== CHCHD4 – Mitochondrial intermembrane space import and assembly protein 40, Homo sapiens [Q8N4Q1] (entries 1 to 223 of 446) ==

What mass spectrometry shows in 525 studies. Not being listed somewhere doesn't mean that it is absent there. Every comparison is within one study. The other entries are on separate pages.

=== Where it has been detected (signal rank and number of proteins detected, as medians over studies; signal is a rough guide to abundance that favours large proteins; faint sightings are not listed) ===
* glioblastoma primary cells | rank 420 of 3200 (1 study)
* SK-BR-3 cells | rank 750 of 4500 (2 studies, 250 to 1200)
* interventricular septum | rank 850 of 5400 (1 study)
* microglia | rank 1100 of 7200 (1 study)
* H460 cells | rank 930 of 4800 (2 studies, 910 to 950)
* patient-derived tumoroids | rank 1100 of 6600 (1 study)
* A549-ACE2 cells (Homo sapiens with Severe acute respiratory syndrome-related coronavirus) | rank 1200 of 5700 (1 study)
* intestine | rank 790 of 2200 (1 study)
* HaCaT cells (Homo sapiens with Human alphaherpesvirus 1) | rank 1500 of 6600 (1 study)
* leukemic stem/progenitor cells | rank 1600 of 7800 (1 study)
* hepatocytes | rank 1300 of 4300 (6 studies, 1100 to 1800)
* mobilized peripheral blood CD34+ cells | rank 1900 of 8300 (1 study)
* HEL92.1.7 cells | rank 1600 of 5800 (1 study)
* EBC-1 cells | rank 1500 of 5000 (2 studies, 1100 to 1900)
* jejunal enterocytes | rank 1700 of 6200 (1 study)
* Huh7 xenograft tumor (Homo sapiens with Mus musculus) | rank 1500 of 4400 (1 study)
* A549 cells (Homo sapiens with Severe acute respiratory syndrome coronavirus 2) | rank 1700 of 5500 (2 studies, 1100 to 2200)
* 143B cells | rank 1500 of 4500 (1 study)
* heart left ventricle | rank 1700 of 5500 (3 studies, 1500 to 2000)
* iPSC-derived cardiomyocytes | rank 1900 of 6100 (4 studies, 1500 to 3600)
* bone marrow plasma cells | rank 1800 of 5900 (1 study)
* mammary xenograft tumor (Homo sapiens with Mus musculus) | rank 2200 of 8100 (1 study)
* K562 cells | rank 2000 of 6900 (18 studies, middle half 1400 to 2200)
* colon organoids | rank 2100 of 7500 (1 study)
* 1411H cells | rank 1100 of 2100 (1 study)
* lymphoma cell lines | rank 2400 of 9100 (1 study)
* pluripotent stem cells | rank 1900 of 5600 (1 study)
* neurons | rank 1900 of 5800 (1 study)
* OMM2.3 cells | rank 1400 of 3300 (1 study)
* colon goblet cells | rank 2100 of 6800 (1 study)
* OCI-AML2 cells | rank 1900 of 5200 (2 studies, 1400 to 2300)
* kidney | rank 1300 of 2500 (4 studies, 860 to 4400)
* hepatocyte spheroids | rank 1500 of 3200 (3 studies, 1000 to 1500)
* HFFF-TERT fibroblasts (Homo sapiens with Human betaherpesvirus 5) | rank 2300 of 7800 (1 study)
* colorectal tumor | rank 2600 of 10000 (1 study)
* HCC1937 cells | rank 1700 of 4100 (1 study)
* dorsolateral prefrontal cortex | rank 1400 of 2800 (1 study)
* A549-ACE2 cells (Homo sapiens with Severe acute respiratory syndrome coronavirus 2) | rank 2000 of 5400 (2 studies, 1100 to 2800)
* OCI-Ly1 cells | rank 2400 of 7900 (1 study)
* neural progenitor cells | rank 2200 of 6700 (2 studies, 1700 to 2700)
* RPMI-8226 cells | rank 2100 of 6200 (2 studies, 980 to 3300)
* type 1 skeletal muscle fibers | rank 1200 of 1900 (1 study)
* HPAF-II cells | rank 1900 of 4900 (1 study)
* cultured cancer cells | rank 2500 of 8300 (1 study)
* A549-hACE2 cells | rank 2300 of 6700 (1 study)
* left ventricle myocardium | rank 1500 of 2800 (1 study)
* OCI-AML3 cells | rank 2000 of 5200 (2 studies, 1300 to 2700)
* A549-hACE2 cells (Homo sapiens with Severe acute respiratory syndrome coronavirus 2) | rank 2300 of 6700 (1 study)
* SIG-M5 cells | rank 2100 of 5800 (1 study)
* U937 cells | rank 2200 of 5800 (5 studies, 1200 to 3500)
* GP2d cells | rank 2200 of 6200 (1 study)
* left ventricle | rank 1900 of 4700 (4 studies, 1500 to 2000)
* MM.1S cells | rank 2200 of 5900 (7 studies, 1300 to 3400)
* peripheral blood mononuclear cells | rank 2300 of 6300 (2 studies, 1600 to 2900)
* naive pluripotent stem cells | rank 1900 of 4300 (1 study)
* prostate cancer cells | rank 2600 of 8400 (2 studies, 2100 to 3100)
* A549-ACE2 cells | rank 2100 of 5400 (2 studies, 1200 to 3000)
* THP-1 cells (Homo sapiens with Semliki Forest virus) | rank 2000 of 4900 (1 study)
* double-positive cells | rank 2200 of 5800 (1 study)
* prostate tumor orthograft (Homo sapiens with Mus musculus) | rank 1600 of 3000 (1 study)
* Kasumi-1 cells | rank 2100 of 5200 (2 studies, 1800 to 2500)
* BeWo b30 cells | rank 1900 of 4000 (1 study)
* MCF10A cells | rank 2400 of 6800 (6 studies, 1600 to 5100)
* amniotic fluid cells | rank 1500 of 2700 (1 study)
* acute myeloid leukemia cells | rank 1900 of 4300 (1 study)
* left atrium | rank 2200 of 5300 (1 study)
* soleus muscle | rank 2300 of 5800 (1 study)
* Jurkat cells | rank 2400 of 6500 (12 studies, middle half 2000 to 3800)
* SK-MEL-2 cells | rank 2700 of 8000 (1 study)
* H1688 cells | rank 1400 of 2200 (1 study)
* PC-3 cells | rank 2600 of 7500 (5 studies, 2200 to 3400)
* HEK293T cells (Homo sapiens with Severe acute respiratory syndrome coronavirus 2) | rank 2200 of 5200 (1 study)
* monocyte-derived macrophages | rank 2300 of 5700 (4 studies, 770 to 3000)
* SW1990 cells | rank 2600 of 7000 (1 study)
* ME-1 cells | rank 2300 of 5800 (1 study)
* THP-1 macrophages | rank 2200 of 5200 (6 studies, 1800 to 2600)
* A549 cells (Homo sapiens with Simian adenovirus Y25 with Severe acute respiratory syndrome coronavirus 2) | rank 2500 of 6400 (1 study)
* myocardium | rank 2400 of 6000 (1 study)
* Huh7 cells (Homo sapiens with Severe acute respiratory syndrome coronavirus 2) | rank 2700 of 7600 (1 study)
* HEK293 cells | rank 2600 of 6800 (24 studies, middle half 1700 to 3500)
* heart | rank 2100 of 4200 (3 studies, 860 to 2800)
* SW620 cells | rank 2300 of 5300 (2 studies, 2000 to 2600)
* T cells | rank 1900 of 3700 (3 studies, 1800 to 2400)
* HMy2.C1R cells | rank 2800 of 7700 (1 study)
* A-498 cells | rank 2700 of 7400 (1 study)
* SKM-1 cells | rank 2500 of 6000 (1 study)
* AMO-1 cells | rank 2300 of 5300 (1 study)
* MFM223 and MDA-MB-231 cells | rank 2700 of 6900 (1 study)
* LS180 cells | rank 3400 of 11000 (1 study)
* thymus | rank 1800 of 3100 (1 study)
* MOLM-13 cells | rank 2500 of 5800 (3 studies, 1200 to 4400)
* MDA-MB-231 cells | rank 2600 of 6400 (13 studies, middle half 1800 to 3900)
* bile duct | rank 2200 of 4600 (1 study)
* granulosa cells | rank 2200 of 4600 (3 studies, 2200 to 2300)
* Caki-1 cells | rank 1900 of 3400 (1 study)
* PL-21 cells | rank 2500 of 5700 (1 study)
* iPSC-derived dopaminergic neurons | rank 3100 of 8800 (1 study)
* ERα-CALUX cells | rank 2300 of 4700 (1 study)
* SW480 cells | rank 3100 of 8500 (3 studies, 1200 to 4300)
* HEK293T cells | rank 2500 of 5800 (21 studies, middle half 2000 to 3800)
* A549 cells | rank 2600 of 6300 (16 studies, middle half 2100 to 3200)
* MM6 cells | rank 2600 of 5900 (1 study)
* proximal tubular epithelial cells | rank 2700 of 6400 (1 study)
* DLD-1 cells | rank 2300 of 4600 (5 studies, 1600 to 4200)
* renal proximal tubular epithelial cells | rank 2700 of 6400 (1 study)
* THP-1 cells | rank 2500 of 5500 (8 studies, middle half 1600 to 3300)
* NB4 cells | rank 2400 of 4900 (2 studies, 2000 to 2800)
* renal proximal tubular epithelial cells (Homo sapiens with BK polyomavirus) | rank 2700 of 6400 (1 study)
* Mono-Mac-6 cells | rank 2700 of 6000 (1 study)
* NCI-H1975 cells | rank 3100 of 7900 (1 study)
* kidney tubulointerstitium | rank 2900 of 6800 (1 study)
* MelJuso cells | rank 2000 of 3400 (1 study)
* JeKo-1 cells | rank 2600 of 5500 (1 study)
* 293T cells | rank 3000 of 7600 (1 study)
* hippocampus | rank 2300 of 4200 (1 study)
* kidney organoids | rank 2100 of 3500 (1 study)
* OCI-AML5 cells | rank 2700 of 5900 (1 study)
* A375 cells | rank 2600 of 5400 (8 studies, middle half 1900 to 3200)
* H1944 cells | rank 1800 of 2700 (1 study)
* occipital artery | rank 2300 of 4200 (1 study)
* HCT116 cells | rank 2600 of 5500 (20 studies, middle half 2100 to 3300)
* BLM cells | rank 3100 of 7700 (1 study)
* CD4+ T cells | rank 3100 of 7700 (1 study)
* H4 cells | rank 2500 of 5100 (1 study)
* SUM159PT cells | rank 2600 of 5400 (4 studies, 950 to 3100)
* A549 cells (Homo sapiens with Influenza A virus) | rank 3000 of 7100 (4 studies, 2300 to 4500)
* RS4;11 cells | rank 2700 of 5800 (1 study)
* cerebral cortex | rank 2700 of 5500 (4 studies, 2000 to 3800)
* MDA-MB-415 cells | rank 2300 of 4000 (1 study)
* 293T cells (Homo sapiens with Severe acute respiratory syndrome coronavirus 2) | rank 3100 of 7600 (1 study)
* skin-derived mast cells | rank 2300 of 4100 (1 study)
* memory T cells | rank 2700 of 5500 (1 study)
* muscle-tendon tissue | rank 2000 of 3000 (1 study)
* CuFi-5 cells | rank 2200 of 3700 (1 study)
* HPNE cells | rank 2600 of 4900 (1 study)
* skin fibroblasts | rank 2200 of 3800 (1 study)
* MEG-01 cells | rank 3100 of 7300 (2 studies, 2400 to 3800)
* liver | rank 2600 of 4900 (13 studies, middle half 2100 to 2800)
* QH cells | rank 2200 of 3500 (1 study)
* RKO cells | rank 3100 of 7000 (3 studies, 2500 to 4300)
* right atrium | rank 2700 of 5200 (2 studies, 2200 to 3100)
* KG-1 cells | rank 2900 of 6000 (1 study)
* A1847 cells | rank 2400 of 4400 (1 study)
* hippocampal graft (Homo sapiens with Mus musculus) | rank 3200 of 7600 (1 study)
* TEX cells | rank 3000 of 6800 (1 study)
* endothelial colony forming cells | rank 3400 of 8300 (1 study)
* SD-1 cells | rank 2800 of 5700 (1 study)
* SW48 cells | rank 2200 of 3400 (1 study)
* sperm | rank 3100 of 6800 (2 studies, 2600 to 3600)
* NCI-H2030 cells | rank 3300 of 7900 (1 study)
* neutrophils | rank 2700 of 5000 (1 study)
* 1BR3-hTERT cells | rank 3200 of 7400 (1 study)
* HBEC3-KT cells | rank 2600 of 4600 (1 study)
* iPSC-derived neurons | rank 2800 of 5600 (2 studies, 2600 to 3100)
* jejunal mucosa | rank 3000 of 6400 (1 study)
* SK-N-SH cells | rank 2200 of 3300 (1 study)
* WM239A cells | rank 3200 of 7200 (1 study)
* MV4-11 cells | rank 2700 of 5200 (4 studies, 1600 to 3900)
* lentoid bodies | rank 3500 of 8700 (1 study)
* PLB-985 cells | rank 2900 of 5900 (1 study)
* N/TERT keratinocytes | rank 2600 of 4700 (1 study)
* HepAD38 cells | rank 2500 of 4400 (1 study)
* premotor cortex | rank 2300 of 3700 (1 study)
* N/TERT-1 keratinocytes | rank 3200 of 6900 (1 study)
* KMS-34 cells | rank 2600 of 4700 (1 study)
* PANC-1 cells | rank 3500 of 8200 (2 studies, 3400 to 3600)
* iPSC-derived macrophages | rank 2300 of 3700 (3 studies, 2000 to 5800)
* HUVEC-CS cells | rank 3000 of 5900 (1 study)
* CCRF-CEM cells | rank 2300 of 3600 (1 study)
* SK-N-SH cells (Homo sapiens with Japanese encephalitis virus) | rank 2200 of 3200 (1 study)
* A549 cells (Homo sapiens with Human adenovirus C serotype 5) | rank 2900 of 5600 (1 study)
* LNCaP cells | rank 3000 of 6100 (6 studies, 1200 to 4200)
* SK-OV-3 cells | rank 2600 of 4400 (2 studies, 1900 to 3200)
* 22Rv1 cells | rank 2800 of 5200 (7 studies, 1000 to 3700)
* occipital cortex | rank 2400 of 3800 (1 study)
* ABC-1 cells | rank 2200 of 3300 (1 study)
* embryonic stem cells | rank 3700 of 9000 (3 studies, 3400 to 4700)
* MCF7-TR cells | rank 2200 of 3100 (1 study)
* enteroids | rank 3100 of 6300 (1 study)
* Ramos cells | rank 2900 of 5500 (4 studies, 2400 to 3300)
* EOL-1 cells | rank 3000 of 5900 (1 study)
* AGS cells | rank 2800 of 5200 (2 studies, 2800 to 2900)
* HaCaT cells | rank 3600 of 8400 (3 studies, 1500 to 5700)
* P12-ICHIKAWA cells | rank 2300 of 3300 (1 study)
* primary hepatocytes | rank 2900 of 5400 (2 studies, 2800 to 3000)
* aortic valve | rank 2400 of 3800 (1 study)
* ML-2 cells | rank 3000 of 5800 (1 study)
* MCF7 cells | rank 3300 of 6900 (13 studies, middle half 2600 to 4000)
* AML cells | rank 3100 of 6000 (1 study)
* NT2-D1 cells | rank 2800 of 5000 (1 study)
* MRC-5 cells | rank 3100 of 5900 (1 study)
* peripheral blood AML blasts | rank 3000 of 5500 (1 study)
* LS1034 cells | rank 3600 of 7900 (1 study)
* jejunal enteroids | rank 3300 of 6700 (1 study)
* SW1463 cells | rank 3700 of 8600 (1 study)
* MRC-5 cells (Homo sapiens with Simian adenovirus Y25 with Severe acute respiratory syndrome coronavirus 2) | rank 3100 of 5900 (1 study)
* T47D cells | rank 2900 of 5300 (2 studies, 1800 to 4100)
* MIA PaCa-2 cells | rank 3100 of 6100 (7 studies, 1600 to 4700)
* LM3 cells | rank 2900 of 5300 (1 study)
* UT-7 cells | rank 3100 of 5900 (1 study)
* A431 cells | rank 3600 of 8000 (2 studies, 2300 to 5000)
* induced neurons | rank 3600 of 7600 (1 study)
* synovial fibroblasts | rank 2600 of 4100 (2 studies, 1400 to 3800)
* NCI-H1568 cells | rank 3500 of 7200 (1 study)
* LP-1 cells | rank 3700 of 8100 (1 study)
* KG-1a cells | rank 3200 of 6000 (1 study)
* lung endothelial cells | rank 3800 of 8500 (1 study)
* SaOS-2 cells | rank 3000 of 5400 (2 studies, 2300 to 3700)
* cerebellum | rank 2500 of 3800 (1 study)
* SET-2 cells | rank 3200 of 5900 (1 study)
* Ewing sarcoma xenograft tumors (Homo sapiens with Mus musculus) | rank 3100 of 5600 (1 study)
* MCF7 and T47D cells | rank 3600 of 7400 (1 study)
* peripheral blood leukemia cells | rank 3100 of 5600 (3 studies, 2800 to 3500)
* SK-N-BE(2) cells | rank 3100 of 5600 (1 study)
* HL-60 cells | rank 3000 of 5300 (3 studies, 1000 to 3200)
* glioblastoma cells | rank 3600 of 7200 (1 study)
* Caco-2 cells | rank 3000 of 5200 (3 studies, 3000 to 4500)
* NCI-H929 cells | rank 3900 of 8500 (1 study)
* U-87 MG cells | rank 3800 of 7900 (2 studies, 2300 to 5200)
* colorectal cancer organoids | rank 3400 of 6400 (1 study)
* CaOV3 cells | rank 3000 of 5000 (1 study)
* LGG275 astrocytoma cells | rank 3100 of 5300 (1 study)
* temporal artery | rank 2800 of 4200 (1 study)